Caenorhabditis elegans ppm-1.G Protein phosphatase ppm-1.G

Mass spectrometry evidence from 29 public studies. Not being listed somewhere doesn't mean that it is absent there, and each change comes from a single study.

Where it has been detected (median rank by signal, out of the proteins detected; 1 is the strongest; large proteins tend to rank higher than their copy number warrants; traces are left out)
- whole body; #820 of 5100 (7 studies, 660 to 1700)
- whole organism; #810 of 3800 (7 studies, 260 to 1700)
- embryo; #580 of 1900 (1 study)
- whole animal; #910 of 4300 (5 studies, 360 to 1100)
- L4 larva; #950 of 3800 (2 studies, 800 to 1100)
- gravid adult; #1000 of 3400 (1 study)
- gonad; #1000 of 2500 (1 study)
- young adult; #1600 of 5200 (2 studies, 1200 to 2000)
- larva; #1400 of 3300 (1 study)
- dauer larva; #1400 of 3100 (1 study)
- adult worm; #1300 of 2100 (1 study)
- intestine; #1300 of 2100 (1 study)

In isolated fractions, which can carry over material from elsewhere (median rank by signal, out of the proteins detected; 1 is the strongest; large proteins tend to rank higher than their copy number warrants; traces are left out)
- whole-animal lysate, soluble fraction; #720 of 4000 (1 study)
- L4 larva, mitochondria; #980 of 5900 (1 study)

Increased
- adult day 10 vs adult day 1 [single whole adult Caenorhabditis elegans worms]: 2.3× (n=10)
- adult day 10 vs adult day 5 [single whole adult Caenorhabditis elegans worms]: 1.9× (n=10)
- added Sip1 vs no added chaperone [insoluble fraction of lysate from non-synchronized hsp-17 deletion Caenorhabditis elegans heated at 37 °C]: 1.9× (n=4)

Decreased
- daf-2(e1370) vs wild type, both at day 15 of adulthood [whole adult C. elegans worms]: 1.7× (n=4)

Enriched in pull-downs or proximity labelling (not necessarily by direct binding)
- MSTR-1::TurboID pull-down vs wild-type N2 (no TurboID) [streptavidin pull-downs from L4-stage Caenorhabditis elegans worms grown on OP50 with biotin at 25 C]: quantified only in MSTR-1 TurboID (n=3)
- GCN-1 pull-down vs N2 control [GFP-Trap pull-downs from Caenorhabditis elegans]: quantified only in GCN-1 IP (n=3)
- UFD-3 TurboID pull-down vs no TurboID control [streptavidin pull-downs from Caenorhabditis elegans worms]: 3.4× (n=3)
- Sip1 pull-down vs pre-immune serum control, at 37 °C [antiserum co-immunoprecipitations from lysate of mixed-stage Caenorhabditis elegans worms]: 2.4× (n=3)

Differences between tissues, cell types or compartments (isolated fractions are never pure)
- gonad vs intestine, tissue pooled from five worms [Caenorhabditis elegans]: 2.4× higher (n=4)
- gonad vs intestine [Caenorhabditis elegans]: 7.1× higher (n=3)